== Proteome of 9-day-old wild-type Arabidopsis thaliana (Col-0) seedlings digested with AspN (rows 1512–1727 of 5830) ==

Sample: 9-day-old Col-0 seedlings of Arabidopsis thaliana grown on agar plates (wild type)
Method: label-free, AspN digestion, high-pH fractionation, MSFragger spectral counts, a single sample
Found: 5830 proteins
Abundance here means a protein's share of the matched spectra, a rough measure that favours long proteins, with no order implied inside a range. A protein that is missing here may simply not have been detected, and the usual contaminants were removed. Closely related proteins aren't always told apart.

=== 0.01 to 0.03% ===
ACA2 – Calcium-transporting ATPase 2, plasma membrane-type
ACA4 – Calcium-transporting ATPase 4, plasma membrane-type
ADT3 – Arogenate dehydratase 3, chloroplastic
AFPH2 – AFP homolog 2
AIR9 – 187-kDa microtubule-associated protein AIR9
ALDH2B7 – Aldehyde dehydrogenase family 2 member B7, mitochondrial
ALDH3H1 – Aldehyde dehydrogenase family 3 member H1
ASPG1 – Protein ASPARTIC PROTEASE IN GUARD CELL 1
At1g01080 – RNA-binding (RRM/RBD/RNP motifs) family protein
At1g02150 – Pentatricopeptide repeat-containing protein At1g02150
At1g14910 – Putative clathrin assembly protein At1g14910
At1g15730 – At1g15730/F7H2_7
At1g32220 – Uncharacterized protein At1g32220, chloroplastic
At1g48610 – Putative DNA-binding protein At1g48610
At1g50570 – At1g50570
At1g50920 – Nucleolar GTP-binding protein 1
At1g52510 – (thale cress) hypothetical protein
At1g60000 – AT1G60000 protein
At1g61690 – At1g61690
At1g63660 – GMP synthase [glutamine-hydrolyzing]
At1g67680 – Signal recognition particle subunit SRP72
At1g69340 – (thale cress) hypothetical protein
At1g70820 – phosphoglucomutase (alpha-D-glucose-1,6-bisphosphate-dependent)
At1g80270 – Pentatricopeptide repeat-containing protein At1g80270, mitochondrial
At2g17695 – UPF0548 protein At2g17695
At2g20920 – (thale cress) hypothetical protein
At2g24420 – AT2G24420 protein
At2g32520 – Alpha/beta-Hydrolases superfamily protein
At2g32600 – At2g32600/T26B15.16
At2g35410 – Putative chloroplast RNA binding protein
At2g35820 – Uncharacterized protein At2g35820
At2g36580 – Pyruvate kinase
At2g37690 – phosphoribosylaminoimidazole carboxylase
At2g41380 – (thale cress) hypothetical protein
At2g44920 – Thylakoid lumenal 15 kDa protein 1, chloroplastic
At3g06040 – Ribosomal protein L12/ ATP-dependent Clp protease adaptor protein ClpS family protein
At3g13860 – Chaperonin CPN60-like 2, mitochondrial
At3g19000 – 2-oxoglutarate (2OG) and Fe(II)-dependent oxygenase superfamily protein
At3g21540 – Putative WD-repeat protein
At3g26720 – Alpha-mannosidase At3g26720
At3g27700 – Zinc finger CCCH domain-containing protein 41
At3g53040 – Late embryogenesis abundant protein At3g53040
At3g62120 – Proline--tRNA ligase, cytoplasmic
At4g01000 – At4g01000
At4g01870 – TolB protein-like protein
At4g09520 – Uncharacterized protein AT4g09520
At4g33760 – Aspartate--tRNA ligase, chloroplastic/mitochondrial
At4g34290 – (thale cress) hypothetical protein
At4g34450 – Coatomer subunit gamma
At5g05210 – AT5g05210/K2A11_8
At5g09880 – Splicing factor-like protein
At5g18420 – CCR4-NOT transcription complex subunit 11
At5g24165 – (thale cress) hypothetical protein
At5g45490 – Probable disease resistance protein At5g45490
At5g48380 – Probably inactive leucine-rich repeat receptor-like protein kinase At5g48380
At5g51830 – Probable fructokinase-7
At5g52890 – AT hook motif-containing protein
At5g62290 – Chloride conductance regulatory protein ICln
At5g65960 – Uncharacterized protein
AtGHS40 – Nuclear Glucose-responsive WD40 protein1, GLUCOSE HYPERSENSITIVE 40
ATO – Splicing factor SF3a60 homolog
BAK1 – BRASSINOSTEROID INSENSITIVE 1-associated receptor kinase 1
BCE2 – Lipoamide acyltransferase component of branched-chain alpha-keto acid dehydrogenase complex, mitochondrial
BOB1 – Protein BOBBER 1
BPG2 – GTP-binding protein BRASSINAZOLE INSENSITIVE PALE GREEN 2, chloroplastic
CAD1 – Probable cinnamyl alcohol dehydrogenase 1
CBE1 – Conserved Binding of eIF4E 1
CBSDUFCH1 – Putative DUF21 domain-containing protein At3g13070, chloroplastic
CDC48E – Cell division control protein 48 homolog E
CHI3 – Probable chalcone--flavanone isomerase 3
CINV1 – Alkaline/neutral invertase CINV1
CLASP – CLIP-associated protein
CLPP2 – ATP-dependent Clp protease proteolytic subunit 2, mitochondrial
COR15A – Protein COLD-REGULATED 15A, chloroplastic
CPFTSY – Cell division protein FtsY homolog, chloroplastic
CPK1 – Calcium-dependent protein kinase 1
CPK32 – Calcium-dependent protein kinase 32
CPL1 – RNA polymerase II C-terminal domain phosphatase-like 1
CSP3 – Cold shock domain-containing protein 3
CSP4 – Cold shock domain-containing protein 4
CSY2 – Citrate synthase 2, peroxisomal
CTN – Splicing factor Cactin
CuAOzeta – Amine oxidase [copper-containing] zeta, peroxisomal
CYP18-2 – Peptidyl-prolyl cis-trans isomerase CYP18-2
DPE1 – 4-alpha-glucanotransferase DPE1, chloroplastic/amyloplastic
DRG3 – Developmentally-regulated G-protein 3
DRP1C – Phragmoplastin DRP1C
DRP1E – Phragmoplastin DRP1E
DRT102 – DNA damage-repair/toleration protein DRT102
DYRKP-2A – plant-specific dual-specificity tyrosine phosphorylation-regulated kinase 2A
EIF4B1 – Eukaryotic translation initiation factor 4B1
EIF4B2 – Eukaryotic translation initiation factor 4B2
emb2004 – embryo defective 2004
EMB2444 – EMBRYO DEFECTIVE 2444
EMB2737 – ANGULATA 7, EMBRYO DEFECTIVE 2737, EMBRYO DEFECTIVE 64
EX2 – Protein EXECUTER 2, chloroplastic
FAD6 – Omega-6 fatty acid desaturase, chloroplastic
FD2 – Ferredoxin-2, chloroplastic
FKBP15-1 – Peptidyl-prolyl cis-trans isomerase FKBP15-1
FREE1 – Protein FREE1
G6PD3 – Glucose-6-phosphate 1-dehydrogenase 3, chloroplastic
GDI1 – Guanosine nucleotide diphosphate dissociation inhibitor 1
GET3C – ATPase GET3C
GGAT2 – Glutamate--glyoxylate aminotransferase 2
GLN1-1 – Glutamine synthetase cytosolic isozyme 1-1
GRIP – Protein GRIP
GSTF6 – Glutathione S-transferase F6
GSTU16 – Glutathione S-transferase U16
GYRA – DNA gyrase subunit A, chloroplastic/mitochondrial
HIR3 – Hypersensitive-induced response protein 3
HISN4 – Imidazole glycerol phosphate synthase hisHF, chloroplastic
HMT-2 – Homocysteine S-methyltransferase 2
IGMT4 – Indole glucosinolate O-methyltransferase 4
IGPS – Indole-3-glycerol phosphate synthase, chloroplastic
IMPA3 – Importin subunit alpha-3
IMPDH – Inosine-5'-monophosphate dehydrogenase 1
INO80 – Chromatin-remodeling ATPase INO80
IPP2 – Isopentenyl-diphosphate Delta-isomerase II, chloroplastic
IPS3 – Probable inositol 3-phosphate synthase isozyme 3
ISPD – 2-C-methyl-D-erythritol 4-phosphate cytidylyltransferase, chloroplastic
ISPF – 2-C-methyl-D-erythritol 2,4-cyclodiphosphate synthase, chloroplastic
KEA3 – K(+) efflux antiporter 3, chloroplastic
KIN13B – Kinesin-like protein KIN-13B
KIN14B – Kinesin-like protein KIN-14B
KIN2 – Stress-induced protein KIN2
LAP3 – Leucine aminopeptidase 3, chloroplastic
LHCB2.2 – Chlorophyll a-b binding protein 2.2, chloroplastic
LIF2 – Heterogeneous nuclear ribonucleoprotein Q
LNP2 – LUNAPARK2.1, LUNAPARK2, LUNAPARK2.2, LUNAPARK A
LPA3 – Protein LPA3
LSF2 – Phosphoglucan phosphatase LSF2, chloroplastic
MEB1 – Membrane protein of ER body 1
MEM1 – Zinc Finger C3HC-Type Containing 1
MEMB11 – Membrin-11
MIA40 – Mitochondrial intermembrane space import and assembly protein 40 homolog
MPK4 – Mitogen-activated protein kinase 4
MVD1 – Diphosphomevalonate decarboxylase MVD1, peroxisomal
MVD2 – Diphosphomevalonate decarboxylase MVD2, peroxisomal
NDB2 – External alternative NAD(P)H-ubiquinone oxidoreductase B2, mitochondrial
NDK1 – Nucleoside diphosphate kinase 1
NDPK2 – Nucleoside diphosphate kinase II, chloroplastic
NERD – Zinc finger CCCH domain-containing protein 19
NRPA1 – DNA-directed RNA polymerase I subunit 1
NRPB1 – DNA-directed RNA polymerase II subunit RPB1
NRPB2 – DNA-directed RNA polymerase II subunit 2
NSN1 – Guanine nucleotide-binding protein-like NSN1
NUP50B – Nuclear pore complex protein NUP50B
OMTF3 – O-MTase family 3 protein
OVA6 – Proline--tRNA ligase, chloroplastic/mitochondrial
P4H5 – Prolyl 4-hydroxylase 5
PAT1 – Protein PAT1 homolog
PBE1 – Proteasome subunit beta type-5-A
PDP3 – PWWP domain-containing protein 3
PER16 – Peroxidase 16
PER35 – Peroxidase 35
PER50 – Peroxidase 50
PER51 – Peroxidase 51
PGDH2 – D-3-phosphoglycerate dehydrogenase 2, chloroplastic
PGDH3 – D-3-phosphoglycerate dehydrogenase 3, chloroplastic
PGF10 – Polygalacturonase Clade F 10
PHOS34 – Universal stress protein PHOS34
PKP3 – Plastidial pyruvate kinase 3, chloroplastic
PMDH1 – Malate dehydrogenase 1, peroxisomal
PNP2 – Polyribonucleotide nucleotidyltransferase 2, mitochondrial
PPC4-2 – Probable protein phosphatase 2C 21
PPOX2 – Protoporphyrinogen oxidase 2, chloroplastic/mitochondrial
PRMT13 – Probable histone-arginine methyltransferase 1.3
PRMT3 – Probable protein arginine N-methyltransferase 3
PRXIIF – Peroxiredoxin-2F, mitochondrial
PSAK – Photosystem I reaction center subunit psaK, chloroplastic
PSL5 – Probable glucan 1,3-alpha-glucosidase
PUR5 – Phosphoribosylformylglycinamidine cyclo-ligase, chloroplastic
RDM16 – Protein RDM16
RGP5 – Probable UDP-arabinopyranose mutase 5
RH21 – DEAD-box ATP-dependent RNA helicase 21
RHON1 – Rho-N domain-containing protein 1, chloroplastic
RIDA – Reactive Intermediate Deaminase A, chloroplastic
RIN4 – RPM1-interacting protein 4
RLPH2 – Tyrosine-protein phosphatase RLPH2
RPL13AA – Large ribosomal subunit protein uL13z
RPL9D – Large ribosomal subunit protein uL6x
RPN1B – 26S proteasome non-ATPase regulatory subunit 2 homolog B
RPS21B – Small ribosomal subunit protein eS21z
RPS24B – Small ribosomal subunit protein eS24y
RPS5B – Small ribosomal subunit protein uS7y
RPS6B – Small ribosomal subunit protein eS6y
RPS9M – Small ribosomal subunit protein uS9m
RRP5 – rRNA biogenesis protein RRP5
RS41 – Serine/arginine-rich splicing factor RS41
RSZ22A – Serine/arginine-rich splicing factor RSZ22A
SAHH2 – Adenosylhomocysteinase 2
SBT1.6 – Subtilisin-like protease SBT1.6
SBT3.13 – Subtilisin-like protease SBT3.13
SDH2-2 – Succinate dehydrogenase [ubiquinone] iron-sulfur subunit 2, mitochondrial
SEC5A – Exocyst complex component SEC5A
SMG7 – Nonsense-mediated mRNA decay factor SMG7
SPD1 – Protein SEEDLING PLASTID DEVELOPMENT 1
SPI – Protein SPIRRIG
SR34 – Serine/arginine-rich-splicing factor SR34
SRF7 – Protein STRUBBELIG-RECEPTOR FAMILY 7
SRP-54C – Signal recognition particle subunit SRP54 3
SS1 – Starch synthase 1, chloroplastic/amyloplastic
SSL9 – Protein STRICTOSIDINE SYNTHASE-LIKE 9
SWAP1 – SUPPRESSOR-OF-WHITE-APRICOT/SURP RNA-binding domain containing protein 1
TFIIS – Transcription elongation factor TFIIS
TIC214 – Protein TIC 214
TIF3A1 – Eukaryotic translation initiation factor 3 subunit A
TMN7 – Transmembrane 9 superfamily member 7
UGT74C1 – UDP-glycosyltransferase 74C1
UPL3 – E3 ubiquitin-protein ligase UPL3
VEP1 – 3-oxo-Delta(4,5)-steroid 5-beta-reductase
WDL5 – Protein WVD2-like 5
WDR55 – WD repeat-containing protein 55
WEB1 – Protein WEAK CHLOROPLAST MOVEMENT UNDER BLUE LIGHT 1
XK1 – D-ribulose kinase
YBEY – Endoribonuclease YBEY, chloroplastic